## Cytosolic purine 5'-nucleotidase (NT5C2), Gallus gallus

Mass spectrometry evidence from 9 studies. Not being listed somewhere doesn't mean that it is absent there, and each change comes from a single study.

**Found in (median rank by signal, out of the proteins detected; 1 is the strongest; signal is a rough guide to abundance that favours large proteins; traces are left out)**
* bursa of Fabricius (Gallus gallus with Reticuloendotheliosis virus) — no. 720 of 5600 (1 study)
* DT40 cells — no. 880 of 5100 (2 studies, 640 to 1100)
* liver — no. 750 of 3300 (2 studies, 440 to 1100)
* skeletal muscle — no. 500 of 1000 (1 study)
* DF-1 cells (Gallus gallus with Infectious bursal disease virus) — no. 910 of 2900 (1 study)
* DF-1 cells — no. 910 of 2800 (1 study)
* chondrogenic micromass culture — no. 1700 of 5900 (1 study)
* embryonic fibroblasts — no. 1200 of 2300 (1 study)
* brain — no. 2300 of 6300 (1 study)

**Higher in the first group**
* day 15 vs day 1 of chondrogenic culture, in chondrogenic micromass cultures from chicken embryonic limb bud chondroprogenitor cells: 1.8× (n=3)
* day 6 vs day 1 of chondrogenic culture, in chondrogenic micromass cultures from chicken embryonic limb bud chondroprogenitor cells: 1.8× (n=3)